## Serine/arginine-rich splicing factor 8 (SRSF8), Homo sapiens

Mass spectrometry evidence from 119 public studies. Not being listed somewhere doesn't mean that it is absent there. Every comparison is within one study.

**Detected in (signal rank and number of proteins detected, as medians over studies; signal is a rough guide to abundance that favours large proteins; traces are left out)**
- EBC-1 cells — #200 of 7100 (1 study)
- MAST109 cells — #230 of 8700 (1 study)
- HCT-15 cells — #190 of 5400 (1 study)
- H460 cells — #220 of 6500 (1 study)
- Mast97 cells — #260 of 8700 (1 study)
- Huh7 xenograft tumor (Homo sapiens with Mus musculus) — #190 of 4400 (1 study)
- KCNR cells — #310 of 8700 (1 study)
- aortic smooth muscle cells — #300 of 5300 (1 study)
- neuroepithelial stem cells — #310 of 3200 (1 study)
- differentiated neurons — #380 of 3200 (1 study)
- SEM cells — #640 of 8100 (1 study)
- prostate — #410 of 720 (1 study)
- iPSC-derived neural stem cells — #850 of 1500 (1 study)
- MO3.13 cells — #1000 of 1600 (3 studies, 560 to 1100)
- iPSC-derived neural stem cells (Homo sapiens with Dengue virus) — #960 of 1500 (1 study)
- iPSC-derived neural stem cells (Homo sapiens with Zika virus) — #980 of 1500 (1 study)
- pancreatic cancer cells — #1600 of 4000 (1 study)
- ACH-3P cells — #1300 of 2600 (1 study)
- Merkel cell carcinoma xenograft tumor (Homo sapiens with Mus musculus) — #3000 of 11000 (1 study)
- 22Rv1 cells — #2400 of 4700 (2 studies, 2300 to 2600)
- fibroblasts (Homo sapiens with Human betaherpesvirus 5) — #3000 of 6900 (1 study)
- QBI-293 cells — #3200 of 7000 (1 study)
- MD55A3 cells — #3500 of 7700 (1 study)
- K029A cells — #3300 of 6600 (1 study)
- SH-SY5Y cells — #3900 of 8700 (3 studies, 220 to 4100)
- naive pluripotent stem cells — #2800 of 4300 (1 study)
- VCaP cells — #3600 of 7100 (1 study)
- AMO-1 cells — #3200 of 5300 (1 study)
- SW480 cells — #3600 of 6800 (2 studies, 3100 to 4200)
- prostate cancer cells — #4100 of 8400 (2 studies, 4000 to 4200)
- A549 cells — #3900 of 7400 (3 studies, 2400 to 4100)
- fibroblasts — #3700 of 6800 (1 study)
- HT-29 cells — #3300 of 5200 (2 studies, 2300 to 4400)
- fibroblasts (Homo sapiens with human cytomegalovirus) — #3800 of 6600 (1 study)
- iPSC-derived neurons — #4200 of 8100 (3 studies, 3200 to 4500)
- HEK293 cells — #4000 of 7100 (12 studies, middle half 3000 to 5100)
- HFFF-TERT fibroblasts (Homo sapiens with Human betaherpesvirus 5) — #4100 of 7000 (2 studies, 3300 to 4900)
- SW620 cells — #4400 of 7900 (1 study)
- HCT116 cells — #4500 of 8300 (5 studies, 200 to 7200)
- KM12 cells — #4100 of 6700 (1 study)
- RKO cells — #4200 of 7000 (3 studies, 3200 to 4700)
- HFFF-TERT fibroblasts (Homo sapiens with Vaccinia virus) — #4200 of 6900 (2 studies, 3300 to 5200)
- colon cancer cells — #4000 of 6100 (1 study)
- K562 cells — #4500 of 7700 (2 studies, 3200 to 5800)
- HFFF-TERT fibroblasts — #4300 of 6900 (2 studies, 3300 to 5300)
- HFFF-TERT fibroblasts (Homo sapiens with human cytomegalovirus) — #4400 of 7300 (1 study)
- N/TERT-1 keratinocytes — #4400 of 6900 (1 study)
- pericytes (Homo sapiens with Severe acute respiratory syndrome coronavirus 2) — #4400 of 6500 (1 study)
- urothelial cells (Homo sapiens with BK polyomavirus) — #4700 of 7500 (1 study)
- urothelial cells — #4800 of 7500 (1 study)
- T-REx-293 cells — #5300 of 8900 (1 study)
- colorectal tumor — #5600 of 10000 (1 study)
- T-ALL cells — #4900 of 7500 (1 study)
- glioblastoma cells — #4800 of 7200 (1 study)
- LP-1 cells — #5200 of 8100 (1 study)
- BE(2)-C cells — #5000 of 7400 (1 study)
- cancer cell lines — #5000 of 7300 (1 study)
- renal proximal tubular epithelial cells (Homo sapiens with BK polyomavirus) — #5100 of 7500 (1 study)
- renal proximal tubular epithelial cells — #5100 of 7500 (1 study)
- HEK293 Flp-In cells — #5700 of 8400 (1 study)
- cultured cancer cells — #5600 of 8300 (1 study)
- LS180 cells — #6500 of 11000 (1 study)
- iPSC-derived cardiomyocytes — #7300 of 11000 (1 study)

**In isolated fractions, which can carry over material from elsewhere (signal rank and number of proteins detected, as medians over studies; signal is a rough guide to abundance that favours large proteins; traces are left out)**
- HEK293 cells, nucleus — #51 of 1200 (1 study)
- Jurkat cells, nucleus — #110 of 1900 (1 study)
- HEK293T cells, microsomes — #440 of 6400 (1 study)

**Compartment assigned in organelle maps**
- nucleus — NCI-H1975 cells, NCI-H2009 cells, NCI-H727 cells, HEK293 cells

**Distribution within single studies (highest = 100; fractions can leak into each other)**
- NALM-6 cells 100, 380 cells 96, A3 cells 89, NALM-16 cells 78, down to ALL-SIL cells 29
- fractions of neural stem cells: nucleus 100, whole 38, cytosol 22
- fractions of HEK293T cells: microsomes 100, whole 69, REEP5-positive ER membrane vesicles 5
- fractions of HEK293T cells: microsomes 100, whole 74, SEC61b-positive ER membrane vesicles 13

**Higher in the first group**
- human A375 melanoma cells | gemcitabine (20 nM, 24 h) vs untreated | 1.6-fold (n=3)
- human A375 melanoma cells | riboflavin-deficient vs 1 µM riboflavin medium, 144 h | 4.4-fold (n=5)
- embryoid bodies differentiated from human hi12 iPSCs vs human hi12 induced pluripotent stem cells | embryoid bodies vs iPSCs | 1.4-fold (n=3)
- embryoid bodies differentiated from human HS980 embryonic stem cells vs human HS980 embryonic stem cells | embryoid body differentiation vs undifferentiated stem cells | 1.3-fold (n=3)
- human HCCLM3 hepatocellular carcinoma cells | TGFB1 (10 ng/mL, 48 h) vs untreated | 1.9-fold (n=3)
- human HCT-116 colon cancer cells | CB039 (24 h) vs DMSO | 1.5-fold (n=4)
- human HCT116 cells with auxin-inducible degron-tagged UPF1 | auxin-induced UPF1 depletion (12 h) vs DMSO | 1.9-fold (n=3)
- human HCT116 cells with auxin-inducible degron-tagged UPF1 | auxin-induced UPF1 depletion (15 h) vs DMSO | 1.8-fold (n=5)
- human HCT116 cells with auxin-inducible degron-tagged UPF1 | auxin-induced UPF1 depletion (18 h) vs DMSO | 2-fold (n=5)
- human HCT116 cells with auxin-inducible degron-tagged UPF1 | auxin-induced UPF1 depletion (24 h) vs DMSO | 2.3-fold (n=4)
- human HCT116 cells | indisulam (24 h) vs DMSO | 2.1-fold (n=6)
- human HEK293 wild-type cells | hypoxia (1% O2, 1 week) vs normoxia (21% O2) | 1.7-fold (n=3)
- human HEK293T cells | HBO1 overexpression vs empty vector | quantified only in HBO1 overexpression (n=3)
- proliferative early-passage human IMR90 lung fibroblasts | DMAG-17 (3 days) vs untreated | 1.8-fold (n=3)
- human KOLF2.1J iPSCs differentiated into neurons in culture | day 3 of neuronal differentiation vs undifferentiated iPSCs | 1.5-fold (n=5)
- human KOLF2.1J iPSCs differentiated into neurons in culture | day 7 of neuronal differentiation vs undifferentiated iPSCs | 2.5-fold (n=5)
- human KOLF2.1J iPSCs differentiated into neurons in culture | day 10 of neuronal differentiation vs undifferentiated iPSCs | 2.7-fold (n=5)
- human KOLF2.1J iPSCs differentiated into neurons in culture | day 14 of neuronal differentiation vs undifferentiated iPSCs | 2.4-fold (n=5); this study has 2 more such comparisons
- human Ff-I01 iPSCs differentiated into hepatocyte-like cells in 2D culture | day 7 of differentiation vs day 0 iPSCs | 2.4-fold (n=3)
- human Ff-I01 iPSCs differentiated into hepatocyte-like cells in 2D culture | day 9 of differentiation vs day 0 iPSCs | 2-fold (n=3)
- human Ff-I01 iPSCs differentiated into hepatocyte-like cells in 2D culture | day 11 of differentiation vs day 0 iPSCs | 1.7-fold (n=3)
- human K562 leukemia cells | CDS2 knockout vs control sgRNA | 2-fold (n=4)
- IL-2 expanded human MAIT cells isolated from blood and cultured | stimulation (anti-CD3/CD28, IL-12, IL-18, 18 h) vs IL-2 only | 2.5-fold (n=4)
- human MEL202 uveal melanoma cells with SF3B1 R625G mutation | talazoparib (50 nM, 48 h) vs DMSO | 1.6-fold (n=3)

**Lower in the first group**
- human neocortex-derived neuroepithelial stem cell cultures | 90 days of differentiation vs undifferentiated stem cells | 1.8-fold (n=3)
- human HEK293 cells | SDHA knockout vs control | 1.7-fold (n=3)
- human HEK293T cells | cysteine-free medium vs complete medium (24 h) | 1.8-fold (n=4)
- human HEK293T cells | MG132 vs DMSO in cysteine-free medium | 1.6-fold (n=4)
- day-12 induced neurons derived from human H9 embryonic stem cells | ATG12 knockout vs wild type | 1.3-fold (n=3)
- human MDA-MB-231 breast cancer cells | palbociclib (7 days) vs DMSO, in serum-containing medium | 4.2-fold (n=2)
- human MDA-MB-231 breast cancer cells | palbociclib (7 days) vs DMSO, serum-free medium for the last 24 h | 4.2-fold (n=3)
- human PC3 prostate cancer cells vs human RWPE-1 benign prostate epithelial cells | PC3 prostate cancer cells vs benign RWPE-1 cells, both in MEM | quantified only in RWPE-1 MEM (n=3)
- human RD-ES Ewing sarcoma cells with doxycycline-inducible EWSR1-FLI1 shRNA | doxycycline-induced EWSR1-FLI1 knockdown vs untreated | 2.6-fold (n=3)
- human ReNcell neural stem cells differentiated into neurons | day 3 vs day 0 of neuronal induction, 2D culture | 1.6-fold (n=2)
- human ReNcell neural stem cells differentiated into neurons | day 8 vs day 0 of neuronal induction, 2D culture | 1.7-fold (n=2)
- human ReNcell neural stem cells differentiated into neurons | day 18 vs day 0 of neuronal induction, 2D culture | 1.4-fold (n=2)
- human SW1222 colorectal cancer cells | hypoxia vs normoxia, both at pH 6.4 | 2.2-fold (n=3)
- human naive pluripotent stem cells differentiated in 2D culture toward trophectoderm | 2% DMSO vs N2B27 medium without DMSO | 2.5-fold
- human WERI-RB1 retinoblastoma cells | etoposide-resistant WERI-ETOR vs parental WERI-RB1 | 2-fold (n=5)

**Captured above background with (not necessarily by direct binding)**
- TRIM25 co-immunoprecipitations from TRIM25-knockout human 293T cells with doxycycline-inducible TRIM25 | wild-type TRIM25 vs no TRIM25 (knockout), 32 h after Sindbis virus infection | 2.8-fold (n=3)
- anti-FLAG pull-downs from human DU145 cells | SpCas9-Flag pull-down vs negative control pull-down | quantified only in SpCas9-Flag (n=3)
- UV-crosslinked human HCT116 cells, RNA-crosslinked proteins released by targeted RNase H digestion | RNase H digestion of 28S rRNA vs no RNase H | 3.2-fold (n=5)
- UV-crosslinked human HCT116 cells, RNA-crosslinked proteins released by targeted RNase H digestion | RNase H digestion of 5' ETS of 45S rRNA vs no RNase H | 7.9-fold (n=5)
- streptavidin pull-downs from human HCT116 cells | RPN11-biotin pull-down vs untagged wild-type control, not crosslinked | quantified only in RPN11 bait (n=2)
- streptavidin pull-downs of miniTurbo proximity labelling in human Flp-In T-REx 293 cells | RIPK2-miniTurbo pull-down vs GFP-miniTurbo, both DMSO | 3.8-fold (n=3)
- anti-GFP pull-downs from human HEK293T cells | GFP-PP1-NIPP1 pull-down vs GFP alone | 2.2-fold (n=3)
- anti-FLAG pull-downs from human HEK293T cells | Flag-YTHDC1 pull-down vs empty vector pull-down | 5.4-fold (n=3)

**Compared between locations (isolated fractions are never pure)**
- Homo sapiens CD4+ T cells | nucleus vs cytosol, resting cells | 3.5-fold higher (n=3)
- human HEK293T cells expressing cleavable epitope-tagged REEP5 | microsomes vs cell lysate | 1.4-fold higher (n=3)
- human HEK293T cells expressing cleavable epitope-tagged SEC61b | microsomes vs cell lysate | 1.3-fold higher (n=3)
- human neural stem cells | nucleus vs whole cell input | 2.6-fold higher (n=4)
- human neural stem cells | nucleus vs cytosol | 4.4-fold higher (n=4)

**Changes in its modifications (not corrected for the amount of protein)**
- S118 and/or S120 phosphorylation (Q9BRL6): human retinal pigment epithelial cells | okadaic acid vs untreated | 2.6-fold lower (n=3)
- S153 and/or S158 phosphorylation (Q9BRL6): human Jurkat T cells | activation for 6 h vs unstimulated | 3.1-fold higher (n=3)
- S156 phosphorylation (Q9BRL6): human HaCaT cells | 10% serum (10 min) vs untreated | 28-fold lower (n=4)
- S158 phosphorylation (Q9BRL6): human HaCaT cells | 10% serum (10 min) vs untreated | 5.5-fold lower (n=4)
- S158 phosphorylation (Q9BRL6): human SW-480 colorectal adenocarcinoma cells | LB-100 (4 µM, 12 h) vs untreated | 2-fold lower (n=4)
- S158 phosphorylation (Q9BRL6): human SW837 colorectal cancer cells | MRTX1257 (72 h) vs DMSO | 1.3-fold higher (n=4)
- S161 phosphorylation (Q9BRL6): human Jurkat T cells | activation for 6 h vs unstimulated | 3.5-fold higher (n=3)
- S171 phosphorylation (Q9BRL6): human HaCaT cells | 10% serum (10 min) vs untreated | 5.5-fold lower (n=4)
- S173 phosphorylation (Q9BRL6): human HaCaT cells | 10% serum (10 min) vs untreated | 5.2-fold lower (n=4)
- S2 phosphorylation (Q9BRL6): human DLD-1 cells | 10% serum (10 min) vs untreated | 2-fold lower (n=4)
- S2 phosphorylation (Q9BRL6): human OVCAR5 ovarian cancer cells | cisplatin for 24 h vs untreated, V5-CT45 cells | 1.9-fold lower (n=4)
- S26 phosphorylation (Q9BRL6): human MIA PaCa-2 pancreatic cancer cells | MRTX1257 (24 h) vs DMSO | 1.5-fold higher (n=4)
- S26 phosphorylation (Q9BRL6): human pluripotent stem cells differentiating into cerebral organoids | 8 days vs 0 min of differentiation | 1.4-fold higher (n=4)
- S273 phosphorylation (Q9BRL6): human SW-480 colorectal adenocarcinoma cells | LB-100 (4 µM, 12 h) vs untreated | 3-fold lower (n=4)
- S273 phosphorylation (Q9BRL6): human SW837 colorectal cancer cells | MRTX1257 (24 h) vs DMSO | 1.6-fold higher (n=4)
- S273 phosphorylation (Q9BRL6): human SW837 colorectal cancer cells | MRTX1257 (72 h) vs DMSO | 2-fold higher (n=4)
- S281 phosphorylation (Q9BRL6): human SW-480 colorectal adenocarcinoma cells | LB-100 (4 µM, 12 h) vs untreated | 3.6-fold lower (n=4)
- T25 phosphorylation (Q9BRL6): human NCI-H358 lung cancer cells | MRTX1257 (72 h) vs DMSO | 1.3-fold lower (n=4)
- T25 phosphorylation (Q9BRL6): human retinal pigment epithelial cells | okadaic acid vs untreated | 1.3-fold lower (n=3)
- T25 phosphorylation (Q9BRL6): human RPE1 epithelial cells | DYRK1B-SFB overexpression (doxycycline, 36 h) vs DYRK1B control line | 1.5-fold lower (n=2)